## DDI2 (Protein DDI1 homolog 2) in Homo sapiens [Q5TDH0] (entries 1 to 243 of 731)

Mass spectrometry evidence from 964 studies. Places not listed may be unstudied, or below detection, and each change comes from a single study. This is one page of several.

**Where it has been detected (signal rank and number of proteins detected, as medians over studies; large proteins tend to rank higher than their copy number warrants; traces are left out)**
bone marrow reticulocytes; no. 100 of 1700 (1 study)
reticulocytes; no. 85 of 1200 (1 study)
red blood cells; no. 88 of 490 (9 studies, middle half 69 to 110)
blood; no. 210 of 950 (3 studies, 150 to 330)
cerebral thrombus; no. 160 of 530 (1 study)
VL-17A cells; no. 570 of 6100 (1 study)
imBMEP-A cells; no. 580 of 3500 (1 study)
thrombus; no. 430 of 1800 (2 studies, 290 to 570)
intervertebral disc; no. 460 of 1400 (1 study)
mural thrombus; no. 510 of 1700 (1 study)
OVCAR-3 cells; no. 1100 of 7300 (3 studies, 1000 to 3500)
NIH:OVCAR-3 cells; no. 880 of 4900 (1 study)
iPSC-derived retinal pigment epithelium; no. 1100 of 7600 (1 study)
SK-MEL-28 cells; no. 1300 of 11000 (1 study)
H1299 cells; no. 1100 of 7500 (2 studies, 87 to 2200)
HEK293A cells; no. 890 of 4400 (1 study)
kidney tubules; no. 1000 of 5000 (1 study)
lymph node perfusate; no. 570 of 1500 (1 study)
lung airway cells; no. 580 of 1500 (1 study)
SET-2 cells; no. 1200 of 5900 (1 study)
JJN-3 cells; no. 1400 of 8400 (1 study)
skin organoid epidermis; no. 1300 of 7100 (1 study)
A2780 cells; no. 1200 of 6100 (4 studies, 1100 to 2000)
B cells; no. 770 of 2400 (2 studies, 340 to 1200)
SW1463 cells; no. 1500 of 8600 (1 study)
C3A cells; no. 940 of 3400 (1 study)
MD55A3 cells; no. 1400 of 7700 (1 study)
hematopoietic stem cells; no. 950 of 3500 (1 study)
placenta barrier model; no. 1400 of 7000 (1 study)
RPMI-8226 cells; no. 1300 of 6200 (2 studies)
melanoma; no. 1400 of 7300 (3 studies, 1100 to 2200)
monocyte-derived mature dendritic cells; no. 1000 of 3900 (1 study)
infected red blood cells (Plasmodium falciparum with Homo sapiens); no. 740 of 1900 (1 study)
lymphoma cell lines; no. 1600 of 9100 (1 study)
monocyte-derived macrophages; no. 1300 of 5700 (7 studies, 700 to 2600)
NCI-H929 cells; no. 1600 of 8500 (1 study)
LP-1 cells; no. 1600 of 8100 (1 study)
LPS141 cells; no. 1400 of 6600 (1 study)
MOLT-4 cells; no. 1300 of 5600 (2 studies, 1100 to 1600)
medulloblastoma tumor; no. 1600 of 8300 (1 study)
HEK293 Flp-In cells; no. 1700 of 8400 (1 study)
HEK293T cells (Homo sapiens with Severe acute respiratory syndrome coronavirus 2); no. 1300 of 5200 (1 study)
prostate cancer cells; no. 1800 of 9600 (1 study)
KM12C cells; no. 1500 of 6800 (1 study)
naive T cells; no. 1300 of 5400 (1 study)
Merkel cell carcinoma xenograft tumor (Homo sapiens with Mus musculus); no. 1900 of 11000 (1 study)
Jurkat cells; no. 1500 of 6500 (14 studies, middle half 1300 to 1700)
H441 cells; no. 1600 of 7700 (2 studies, 1300 to 1900)
K562 cells; no. 1400 of 6000 (22 studies, middle half 1200 to 1900)
VCaP cells; no. 1500 of 6300 (2 studies, 1400 to 1600)
EBC-1 cells; no. 1600 of 7100 (1 study)
mammary epithelial and breast cancer cell lines; no. 1200 of 4300 (1 study)
OECM-1 cells; no. 1500 of 6700 (1 study)
tonsil; no. 1300 of 5000 (1 study)
naive pluripotent stem cells; no. 1200 of 4300 (1 study)
HepaRG cells; no. 890 of 2200 (3 studies, 670 to 1500)
SaOS-2 cells; no. 1400 of 5400 (2 studies, 850 to 1900)
NT2 cells; no. 1500 of 6100 (2 studies, 990 to 2000)
subcutaneous adipose tissue; no. 1200 of 3900 (3 studies, 700 to 2200)
prostate cancer organoids; no. 1600 of 7100 (1 study)
mature monocyte-derived dendritic cells; no. 1200 of 3800 (1 study)
memory T cells; no. 1400 of 5500 (1 study)
middle temporal gyrus; no. 1100 of 3200 (1 study)
QBI-293 cells; no. 1600 of 7000 (1 study)
UT-7 cells; no. 1500 of 5900 (1 study)
skull bone marrow; no. 1300 of 4300 (1 study)
tumor-associated macrophages; no. 1400 of 4700 (2 studies, 550 to 2200)
GAMG cells; no. 1700 of 7000 (2 studies, 770 to 2500)
chronic lymphocytic leukemia cells; no. 1200 of 3800 (3 studies, 1100 to 1900)
LS180 cells; no. 2100 of 11000 (1 study)
melanoma tumor; no. 1000 of 2700 (1 study)
leukemic stem/progenitor cells; no. 1800 of 7800 (1 study)
sensorimotor cortex; no. 1100 of 3200 (1 study)
skull; no. 1300 of 4200 (2 studies, 1200 to 1500)
neural progenitor cells; no. 1800 of 7500 (2 studies, 1400 to 2200)
jejunal enterocytes; no. 1600 of 6200 (1 study)
LNCaP AI cells; no. 1700 of 6700 (1 study)
Huh7 cells (Homo sapiens with MERS coronavirus); no. 1700 of 6900 (1 study)
OPM-2 cells; no. 1900 of 8100 (1 study)
gingival crevicular fluid (Homo sapiens with microbial community); no. 1000 of 2500 (1 study)
HMy2.C1R cells; no. 1900 of 7700 (1 study)
retinal pigment epithelium; no. 1800 of 7100 (1 study)
H460 cells; no. 1700 of 6500 (1 study)
Flp-In 293 cells; no. 1900 of 7700 (1 study)
monocyte-derived mature dendritic cells (Homo sapiens with Human alphaherpesvirus 2); no. 1300 of 3900 (1 study)
surgical drain fluid; no. 890 of 1700 (1 study)
urinary bladder; no. 1500 of 4600 (1 study)
endometrium; no. 1400 of 4000 (1 study)
kidney tubulointerstitium; no. 1800 of 6800 (1 study)
drain fluid; no. 840 of 1500 (1 study)
MCF7-TR cells; no. 1200 of 3100 (1 study)
MFM223 and MDA-MB-231 cells; no. 1800 of 6900 (1 study)
medulloblastoma; no. 1900 of 7700 (2 studies, 1600 to 2300)
duodenum; no. 850 of 1500 (1 study)
ocular surface; no. 880 of 1600 (1 study)
breast tumor; no. 1500 of 4400 (6 studies, 1000 to 2700)
HEK293 cells; no. 1700 of 6000 (45 studies, middle half 1300 to 2300)
embryonic stem cells; no. 1900 of 7200 (5 studies, 1500 to 3200)
spleen; no. 1300 of 3200 (1 study)
PSN1 cells; no. 2100 of 8900 (1 study)
intervertebral disc (Homo sapiens with Mycobacterium tuberculosis); no. 830 of 1400 (1 study)
right atrial appendage; no. 1400 of 3900 (1 study)
bronchial epithelial cells; no. 1400 of 3600 (2 studies, 930 to 1800)
HEL92.1.7 cells; no. 1700 of 5800 (1 study)
SK-BR-3 cells; no. 1700 of 5600 (3 studies, 1300 to 2100)
vertebra; no. 1700 of 5700 (1 study)
RC-K8 cells; no. 2000 of 7800 (1 study)
tear fluid; no. 1200 of 2700 (6 studies, 1100 to 1300)
intestinal organoid monolayers (Homo sapiens with microbial community); no. 1800 of 6300 (1 study)
MEG-01 cells; no. 2000 of 7300 (2 studies, 1800 to 2100)
mobilized peripheral blood CD34+ cells; no. 2100 of 8300 (1 study)
iPSC-derived dopaminergic neurons; no. 2200 of 8800 (1 study)
pleura; no. 1700 of 5500 (1 study)
microglia; no. 2000 of 7200 (1 study)
prostate tumor orthograft (Homo sapiens with Mus musculus); no. 1300 of 3000 (1 study)
liver; no. 1600 of 4700 (19 studies, middle half 1300 to 1900)
organotypic epidermis; no. 1900 of 6700 (1 study)
LUHMES cells; no. 1600 of 4700 (2 studies, 1400 to 1900)
blood outgrowth endothelial cells; no. 2100 of 8300 (1 study)
nasal secretions; no. 870 of 1400 (1 study)
JeKo-1 cells; no. 1800 of 5500 (1 study)
Huh7 cells; no. 2000 of 7300 (10 studies, middle half 1500 to 2900)
HEK293T cells; no. 1800 of 5600 (39 studies, middle half 1400 to 2100)
HepG2 cells; no. 1800 of 6000 (20 studies, middle half 1400 to 2300)
embryoid bodies; no. 2000 of 7200 (1 study)
Capan-2 cells; no. 1700 of 4900 (1 study)
colon organoids; no. 1700 of 4800 (2 studies, 1500 to 1800)
trophectoderm-like cells; no. 2200 of 8600 (1 study)
BT-474 cells; no. 1800 of 5800 (4 studies, 1800 to 2400)
air-liquid interface bronchial epithelial cultures (Homo sapiens with Rhinovirus C); no. 1100 of 1900 (1 study)
oral squamous cell carcinoma; no. 1600 of 4600 (1 study)
pancreatic cancer cells; no. 2000 of 7000 (2 studies, 1500 to 2500)
CD3+ T cells; no. 1300 of 3100 (1 study)
CHME3 cells; no. 1500 of 3800 (1 study)
22Rv1 cells; no. 1700 of 5100 (9 studies, middle half 1300 to 2000)
HAP1 cells; no. 2000 of 7100 (10 studies, middle half 1800 to 2300)
pluripotent stem cells; no. 1800 of 5600 (1 study)
cultured breast cell line; no. 2000 of 6900 (1 study)
Huh-7 Lunet cells; no. 1300 of 2700 (1 study)
Ramos cells; no. 1800 of 5500 (4 studies, 1700 to 2100)
sonicate fluid; no. 1100 of 1900 (2 studies, 520 to 1600)
Huh7 cells (Homo sapiens with SARS coronavirus); no. 2000 of 6500 (1 study)
Caco-2 cells (Homo sapiens with Severe acute respiratory syndrome coronavirus 2); no. 1700 of 5100 (4 studies, 1300 to 2500)
SD-1 cells; no. 1800 of 5700 (1 study)
MEL202 R625G-DEG cells; no. 2200 of 7900 (1 study)
epidermis of skin equivalent; no. 1500 of 3700 (1 study)
T-REx-293 cells; no. 2100 of 7100 (2 studies, 1900 to 2300)
MNT-1 cells; no. 1900 of 5800 (2 studies, 1400 to 2300)
primary hepatocytes; no. 1800 of 5400 (2 studies, 1600 to 2000)
induced neurons; no. 1900 of 5900 (5 studies, 1400 to 3400)
SupT1 cells; no. 1200 of 2300 (1 study)
1321N1 cells; no. 2600 of 11000 (1 study)
OE19 cells; no. 1400 of 3200 (1 study)
synovial membrane; no. 2100 of 7000 (1 study)
92-1 cells; no. 1300 of 2900 (1 study)
KM12SM cells; no. 2000 of 6700 (1 study)
aortic smooth muscle cells; no. 1800 of 5300 (1 study)
thymus; no. 1400 of 3100 (1 study)
RKO cells; no. 1900 of 5600 (8 studies, middle half 1600 to 2200)
low-grade serous ovarian cancer cells; no. 1500 of 3400 (1 study)
H9 embryonic stem cells; no. 1700 of 4600 (1 study)
dermal microvascular endothelial cells; no. 2100 of 6700 (2 studies, 1900 to 2200)
MM.1S cells; no. 1900 of 5600 (8 studies, middle half 1300 to 2000)
Flp-In T-REx 293 cells; no. 2300 of 8300 (1 study)
UPMD2 cells; no. 1400 of 3200 (1 study)
bronchial epithelial cells (Homo sapiens with Severe acute respiratory syndrome coronavirus 2); no. 1900 of 5400 (1 study)
induced pluripotent stem cells; no. 2200 of 7500 (16 studies, middle half 1900 to 2500)
regulatory T cells; no. 1400 of 3100 (1 study)
bronchial epithelial cells (Homo sapiens with Severe acute respiratory syndrome-related coronavirus); no. 1900 of 5400 (1 study)
stratum corneum; no. 1500 of 3500 (1 study)
T cells; no. 1500 of 3300 (6 studies, 1300 to 2200)
prostate tumor xenograft; no. 990 of 1500 (1 study)
Burkitt lymphoma tumor; no. 1800 of 4900 (1 study)
CD8+ CAR-T cells; no. 2100 of 6400 (1 study)
epidermis; no. 1300 of 2600 (1 study)
conventional CD4+ T cells; no. 1400 of 3000 (1 study)
T47D cells; no. 1900 of 5600 (5 studies, 1700 to 3100)
cervical squamous cell carcinoma cells; no. 2100 of 6300 (1 study)
iPSC-derived cardiomyocyte differentiation culture; no. 1700 of 4400 (1 study)
neutrophils; no. 1800 of 5000 (1 study)
MDA-MB-468 cells; no. 2100 of 6700 (3 studies, 2100 to 2700)
Mono-Mac-6 cells; no. 2000 of 6000 (1 study)
bronchoalveolar lavage fluid; no. 1500 of 3200 (2 studies, 1100 to 1900)
aortic endothelial cells; no. 2400 of 8600 (1 study)
kidney organoids; no. 1600 of 3800 (2 studies, 1300 to 1900)
CD4+ T cells; no. 1900 of 5300 (2 studies, 1700 to 2100)
OCI-AML5 cells; no. 2000 of 5900 (1 study)
HUVEC-CS cells; no. 2000 of 5900 (1 study)
EOL-1 cells; no. 2000 of 5900 (1 study)
pancreatic duct-like organoids; no. 1900 of 5200 (2 studies, 1400 to 2300)
C1R cells; no. 1200 of 2200 (1 study)
KURAMOCHI cells; no. 1900 of 5100 (1 study)
Kasumi-1 cells; no. 1900 of 5000 (2 studies, 1700 to 2000)
SIG-M5 cells; no. 2000 of 5800 (1 study)
pelvis; no. 2000 of 5400 (1 study)
olfactory mucosa; no. 1500 of 3300 (1 study)
ovarian carcinoma; no. 1800 of 4400 (1 study)
midbrain organoids; no. 2100 of 6300 (1 study)
RS4;11 cells; no. 2000 of 5800 (1 study)
Caco-2 cells; no. 1900 of 4900 (6 studies, 1200 to 2700)
lung endothelial cells; no. 2500 of 8500 (1 study)
breast; no. 2100 of 5900 (3 studies, 870 to 2600)
HT-29 cells; no. 2300 of 7500 (5 studies, 1800 to 3300)
IGROV1 cells; no. 1900 of 5200 (1 study)
A673 cells; no. 2100 of 5900 (2 studies, 1900 to 2200)
DAOY cells; no. 2100 of 5900 (2 studies, 1700 to 2400)
pancreas; no. 2100 of 6200 (3 studies, 1400 to 2500)
AC16 cells; no. 2200 of 6500 (2 studies, 1800 to 2500)
tumor interstitial fluid; no. 1300 of 2200 (1 study)
iPSC-derived macrophages; no. 1800 of 4500 (4 studies, 1500 to 3200)
SNU-C5 cells (Homo sapiens with Escherichia coli); no. 2600 of 9100 (1 study)
prostate; no. 1400 of 2500 (3 studies, 1200 to 2000)
LNCaP cells; no. 2100 of 6100 (6 studies, 1700 to 2600)
choroid plexus organoids; no. 2100 of 6300 (1 study)
lung tumor; no. 1900 of 4700 (5 studies, 1200 to 3100)
peripheral blood mononuclear cells; no. 2100 of 5900 (5 studies, 1000 to 2300)
sperm; no. 1900 of 5000 (3 studies, 990 to 4000)
iPSC-derived neurons; no. 2200 of 6800 (6 studies, 1500 to 4000)
urothelial tumoroids; no. 1700 of 3800 (1 study)
ME-1 cells; no. 2100 of 5800 (1 study)
OCI-AML2 cells; no. 2100 of 6100 (1 study)
CD8+ T cell clones; no. 1500 of 2800 (1 study)
neural stem cells; no. 2500 of 8400 (2 studies, 1300 to 3700)
brain endothelial cells; no. 2500 of 8500 (1 study)
NALM-6 cells; no. 2500 of 8100 (1 study)
stem cell-derived cerebral organoids; no. 2000 of 5600 (1 study)
ovarian tumor; no. 2400 of 7300 (3 studies, 2300 to 3400)
urine; no. 1300 of 2200 (2 studies, 1200 to 1400)
liver metastasis; no. 2300 of 7000 (1 study)
cancer cell lines; no. 2300 of 6900 (2 studies, 1500 to 3100)
hCMEC/D3 cells; no. 2000 of 5500 (2 studies, 820 to 3300)
esophageal epithelium; no. 1400 of 2500 (1 study)
liver endothelial cells; no. 2600 of 8400 (1 study)
HGEK-16 gingival keratinocytes (Homo sapiens with Aggregatibacter aphrophilus); no. 1600 of 3300 (1 study)
MM6 cells; no. 2100 of 5900 (1 study)
skeletal muscle; no. 1800 of 4200 (5 studies, 930 to 3200)
colon goblet cells; no. 2300 of 6800 (1 study)
Huh7 cells (Homo sapiens with Severe acute respiratory syndrome coronavirus 2); no. 2100 of 5900 (2 studies, 1500 to 2700)
iPSC-derived midbrain progenitor cells; no. 2300 of 6700 (1 study)
Ewing sarcoma xenograft tumors (Homo sapiens with Mus musculus); no. 2100 of 5600 (1 study)
colorectal adenoma; no. 2000 of 5200 (2 studies, 1500 to 2500)
Ewing sarcoma cells; no. 2400 of 7300 (1 study)
T-ALL cells; no. 2400 of 7500 (1 study)